== Mitochondrial glutamate carrier 1 isoform X1 (SLC25A22), Sus scrofa ==

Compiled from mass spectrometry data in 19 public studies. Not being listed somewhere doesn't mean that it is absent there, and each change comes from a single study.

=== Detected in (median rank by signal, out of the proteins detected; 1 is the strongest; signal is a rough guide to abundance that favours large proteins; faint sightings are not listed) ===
caudate nucleus [#170 of 5100 (1 study)]
cerebral cortex [#420 of 4600 (1 study)]
IPEC-J2 cells (Sus scrofa with Salmonella enterica) [#310 of 2100 (1 study)]
liver [#480 of 3700 (2 studies, 250 to 710)]
kidney [#470 of 3300 (1 study)]
IPEC-J2 cells [#530 of 2000 (1 study)]
pituitary gland [#1100 of 6400 (1 study)]
jejunum [#930 of 3500 (1 study)]
anterior pituitary cells [#1300 of 6400 (1 study)]
pancreas [#1600 of 6500 (2 studies, 1000 to 2100)]
duodenum [#1300 of 3500 (1 study)]
pancreatic ductal organoids [#2400 of 8300 (1 study)]
ileum [#1600 of 3300 (1 study)]
stomach pylorus [#1600 of 3000 (1 study)]
proximal colon [#1800 of 3500 (1 study)]
peripheral blood mononuclear cells [#1700 of 2800 (1 study)]
distal colon [#1800 of 3200 (1 study)]
granulosa cells [#2100 of 3700 (2 studies, 2100 to 2200)]
lung [#2800 of 6100 (1 study)]
lung [#2400 of 4600 (1 study)]
endometrium [#2600 of 5100 (1 study)]
right atrium [#3200 of 5200 (1 study)]
left atrium [#3600 of 5200 (1 study)]

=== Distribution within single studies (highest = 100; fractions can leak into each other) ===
right atrium 100, left atrium 60, right ventricle 34, left ventricle 23

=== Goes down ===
360 days vs 60 days of age [backfat of Ningxiang barrow pigs]: 1.4× (n=3)

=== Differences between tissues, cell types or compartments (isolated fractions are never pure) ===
jejunum vs proximal colon [gastrointestinal mucus of adult pig]: 1.3× higher (n=3)
right atrium vs right ventricle [heart tissue biopsies of pigs]: 2.8× higher (n=3)